== Homo sapiens SMPDL3B, Acid sphingomyelinase-like phosphodiesterase 3b [Q92485] (entries 1 to 158 of 316) ==

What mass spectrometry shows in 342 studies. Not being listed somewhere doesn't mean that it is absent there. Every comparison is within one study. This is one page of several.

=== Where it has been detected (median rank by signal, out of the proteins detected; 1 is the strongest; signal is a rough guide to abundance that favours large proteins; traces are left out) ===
- feces  rank 100 of 610 (1 study)
- Purkinje cells  rank 370 of 3400 (1 study)
- stool  rank 160 of 370 (1 study)
- stem cell-derived islets  rank 570 of 4700 (1 study)
- feces (microbial community with Homo sapiens)  rank 120 of 180 (3 studies, 91 to 1300)
- iPSC-derived neurons  rank 960 of 5700 (2 studies, 160 to 1800)
- breast milk  rank 300 of 460 (1 study)
- prostate tumor orthograft (Homo sapiens with Mus musculus)  rank 830 of 2700 (1 study)
- amniotic fluid  rank 720 of 1700 (2 studies, 560 to 870)
- pancreatic cancer cells  rank 1100 of 4000 (1 study)
- thyroid gland  rank 1200 of 4100 (2 studies, 1000 to 1500)
- cerebrospinal fluid  rank 690 of 1200 (7 studies, 310 to 820)
- RPMI-8226 cells  rank 1500 of 6200 (2 studies, 900 to 2200)
- mammary xenograft tumor (Homo sapiens with Mus musculus)  rank 1800 of 8100 (1 study)
- SKM-1 cells  rank 1600 of 6000 (1 study)
- LS180 cells  rank 2100 of 11000 (1 study)
- urine  rank 980 of 2200 (3 studies, 950 to 1300)
- Kasumi-1 cells  rank 1400 of 4500 (3 studies, 1200 to 2200)
- renal proximal tubular epithelial cells  rank 1700 of 6400 (1 study)
- renal proximal tubular epithelial cells (Homo sapiens with BK polyomavirus)  rank 1800 of 6400 (1 study)
- induced pluripotent stem cells  rank 1900 of 7300 (17 studies, middle half 1400 to 2700)
- stem cell-derived cerebral organoids  rank 1700 of 5600 (1 study)
- 3D intestinal model  rank 740 of 1100 (1 study)
- H1944 cells  rank 1200 of 2700 (1 study)
- H441 cells  rank 2000 of 7600 (3 studies, 960 to 2300)
- patient-derived tumoroids  rank 2000 of 6600 (1 study)
- BeWo b30 cells  rank 1500 of 4000 (1 study)
- exocrine pancreas  rank 1800 of 5800 (2 studies, 1500 to 2200)
- PLB-985 cells  rank 1900 of 5900 (1 study)
- Huh7 cells (Homo sapiens with MERS coronavirus)  rank 2000 of 6900 (1 study)
- sperm  rank 1800 of 5000 (3 studies, 1200 to 4200)
- breast tumor  rank 1700 of 4400 (2 studies, 1300 to 2000)
- LNCaP cells  rank 2000 of 6000 (7 studies, 1400 to 3700)
- prostate cancer cells  rank 2700 of 9600 (1 study)
- pancreatic stroma  rank 1200 of 2000 (1 study)
- Huh7 cells (Homo sapiens with SARS coronavirus)  rank 2200 of 6500 (1 study)
- colorectal cancer organoids  rank 2200 of 6200 (1 study)
- tear fluid  rank 1400 of 2400 (3 studies, 630 to 1400)
- iPSC-derived cardiomyocyte differentiation culture  rank 1900 of 4400 (1 study)
- cerebellum  rank 1600 of 3300 (3 studies, 1400 to 1900)
- endometrium  rank 1800 of 4000 (1 study)
- pancreas  rank 1500 of 2600 (5 studies, 1200 to 1800)
- exocrine pancreas parenchyma  rank 1500 of 2500 (1 study)
- 2-cell embryo  rank 2300 of 6100 (1 study)
- embryonic stem cells  rank 2500 of 7100 (6 studies, 1100 to 2800)
- bronchoalveolar lavage fluid  rank 1600 of 2800 (2 studies, 620 to 2600)
- kidney tubular epithelial cells  rank 3000 of 9200 (1 study)
- kidney  rank 2100 of 4500 (1 study)
- municipal wastewater influent (microbial community with Homo sapiens)  rank 3000 of 9000 (1 study)
- hESC-derived organoids  rank 2600 of 7200 (1 study)
- uterine fluid  rank 1500 of 2400 (1 study)
- intestine  rank 1500 of 2200 (1 study)
- HCT-15 cells  rank 2500 of 5900 (2 studies, 1800 to 3200)
- TT cells  rank 3000 of 8100 (1 study)
- LS1034 cells  rank 2900 of 7900 (1 study)
- Huh7 cells (Homo sapiens with Severe acute respiratory syndrome coronavirus 2)  rank 3000 of 7600 (1 study)
- prostate  rank 1700 of 2500 (1 study)
- MDA-MB-468 cells  rank 2800 of 6700 (3 studies, 2000 to 3200)
- MCF-7 cells  rank 3000 of 7400 (11 studies, middle half 2700 to 3700)
- T47D cells  rank 2500 of 5300 (2 studies, 1900 to 3200)
- bile duct  rank 2400 of 4600 (1 study)
- germinal vesicle oocytes  rank 2700 of 6000 (1 study)
- colon cancer cells  rank 2800 of 6100 (1 study)
- OVCAR-3 cells  rank 3300 of 8700 (2 studies, 1900 to 4700)
- RERF-LC-KJ cells  rank 2000 of 3300 (1 study)
- iPSC-derived cardiomyocytes  rank 2900 of 6500 (3 studies, 1400 to 4100)
- DLD-1 cells  rank 2200 of 3800 (8 studies, middle half 1900 to 2500)
- pancreatic islets  rank 2400 of 4700 (3 studies, 1500 to 4700)
- 293T cells  rank 3100 of 7600 (1 study)
- jejunal mucosa  rank 2900 of 6400 (1 study)
- jejunal enteroids  rank 3000 of 6700 (1 study)
- enteroids  rank 2900 of 6300 (1 study)
- 293T cells (Homo sapiens with Severe acute respiratory syndrome coronavirus 2)  rank 3200 of 7600 (1 study)
- intestinal epithelial cell monolayers  rank 2700 of 5500 (1 study)
- SK-BR-3 cells  rank 2100 of 3200 (1 study)
- ARPE-19 cells  rank 3400 of 8300 (1 study)
- bone marrow plasma cells  rank 2400 of 3900 (1 study)
- breast  rank 3300 of 7300 (1 study)
- SW48 cells  rank 2200 of 3400 (1 study)
- cultured cancer cells  rank 3500 of 8300 (1 study)
- jejunal enterocytes  rank 3000 of 6200 (1 study)
- 22Rv1 cells  rank 2800 of 5200 (3 studies, 2800 to 3000)
- pancreatic duct-like organoids  rank 2500 of 4200 (1 study)
- prostate cancer organoids  rank 3300 of 7100 (1 study)
- Caco-2 cells (Homo sapiens with Severe acute respiratory syndrome coronavirus 2)  rank 3400 of 7400 (1 study)
- VCaP cells  rank 3100 of 6300 (2 studies, 2600 to 3600)
- colon  rank 2600 of 4400 (3 studies, 2000 to 3000)
- vertebra  rank 3000 of 5700 (1 study)
- low-grade serous ovarian carcinoma cell lines  rank 2900 of 5500 (1 study)
- Capan-2 cells  rank 2800 of 4900 (1 study)
- ovarian tumor  rank 3400 of 7300 (3 studies, 2400 to 4400)
- Caco-2 cells  rank 3400 of 7400 (1 study)
- Huh7 cells  rank 3500 of 7500 (8 studies, middle half 2600 to 3900)
- PC-3 cells  rank 3500 of 7500 (4 studies, 2200 to 6000)
- MEG-01 cells  rank 3500 of 7300 (2 studies, 2800 to 4200)
- D283 Med cells  rank 4000 of 9600 (1 study)
- gastric cancer cell lines  rank 3600 of 7500 (1 study)
- cerebral organoids  rank 3200 of 6100 (4 studies, 1600 to 4800)
- iPSC-derived microglia  rank 3400 of 6700 (2 studies, 2500 to 4300)
- Ishikawa cells  rank 3100 of 5400 (2 studies, 1600 to 4500)
- HCT116 cells  rank 3400 of 6700 (19 studies, middle half 2700 to 4200)
- HEL cells  rank 3100 of 5500 (1 study)
- HPAC cells  rank 3300 of 6100 (1 study)
- Calu-3 cells  rank 3700 of 7400 (2 studies, 2700 to 4600)
- pluripotent stem cells  rank 3200 of 5600 (1 study)
- iPS cells  rank 3600 of 7100 (2 studies, 2600 to 4700)
- ChiPS4 cells  rank 2700 of 3900 (1 study)
- ERα-CALUX cells  rank 3000 of 4700 (1 study)
- intestinal organoid monolayers (Homo sapiens with microbial community)  rank 3500 of 6300 (1 study)
- Calu-3 cells (Homo sapiens with Severe acute respiratory syndrome coronavirus 2)  rank 3700 of 7400 (3 studies, 3200 to 4900)
- ovarian carcinoma  rank 2900 of 4400 (1 study)
- HPAF-II cells  rank 3100 of 4900 (1 study)
- U2OS cells  rank 3600 of 6700 (6 studies, 1600 to 6000)
- retinal pigment epithelium  rank 3800 of 7100 (1 study)
- EGI-1 cells  rank 3400 of 5800 (1 study)
- lung tumor  rank 3400 of 5700 (4 studies, 2300 to 4900)
- liver  rank 3100 of 4600 (1 study)
- Panc 10.05 cells  rank 3400 of 5500 (1 study)
- NT2-D1 cells  rank 3300 of 4800 (1 study)
- HEK293T cells  rank 3900 of 6700 (18 studies, middle half 3300 to 4600)
- LNCaP AI cells  rank 3900 of 6700 (1 study)
- GP2d cells  rank 3700 of 6200 (1 study)
- SW480 cells  rank 3800 of 6500 (3 studies, 3300 to 4800)
- SNU-C5 cells  rank 4300 of 8000 (1 study)
- Flp-In T-REx 293 cells  rank 4300 of 8300 (1 study)
- ME-1 cells  rank 3600 of 5800 (1 study)
- SNU-C5 cells (Homo sapiens with Escherichia coli)  rank 4600 of 9100 (1 study)
- HEK293 cells  rank 4100 of 7200 (14 studies, middle half 3500 to 4600)
- NCI-H660 cells  rank 4800 of 9500 (1 study)
- pelvis  rank 3600 of 5400 (1 study)
- KYSE-270 cells  rank 4500 of 8300 (1 study)
- lung  rank 4900 of 9800 (2 studies, 2800 to 7000)
- OVCAR-8 cells  rank 4100 of 6600 (1 study)
- tumor  rank 3900 of 6200 (1 study)
- HT-29 cells  rank 4600 of 8300 (4 studies, 4100 to 5700)
- MCF7 and T47D cells  rank 4400 of 7400 (1 study)
- AMO-1 cells  rank 3700 of 5300 (1 study)
- PEO1 cells  rank 4100 of 6300 (1 study)
- pelvis bone marrow  rank 3800 of 5500 (1 study)
- MCF10A cells  rank 4400 of 7400 (3 studies, 3900 to 5600)
- embryoid bodies  rank 4400 of 7200 (1 study)
- TEX cells  rank 4300 of 6800 (1 study)
- PSN1 cells  rank 5000 of 8900 (1 study)
- organotypic epidermis  rank 4400 of 6700 (1 study)
- cervical squamous cell carcinoma cells  rank 4300 of 6300 (1 study)
- pancreatic tumor  rank 4900 of 8200 (2 studies, 4100 to 5600)
- colorectal tumor  rank 5400 of 10000 (1 study)
- MDA-MB-231 cells  rank 4500 of 7000 (2 studies, 2800 to 6300)
- metastatic pancreatic ductal adenocarcinoma tumor  rank 4500 of 7000 (1 study)
- liver metastasis  rank 4600 of 7000 (1 study)
- SU.86.86 cells  rank 5100 of 7900 (1 study)
- T-REx-293 cells  rank 5400 of 8900 (1 study)
- OV231 cells  rank 4900 of 7200 (1 study)
- A431 cells  rank 5200 of 7900 (1 study)
- colon organoids  rank 5200 of 7500 (1 study)
- lymphoma cell lines  rank 5800 of 9100 (1 study)
- SW1463 cells  rank 5700 of 8600 (1 study)
- Merkel cell carcinoma xenograft tumor (Homo sapiens with Mus musculus)  rank 6700 of 11000 (1 study)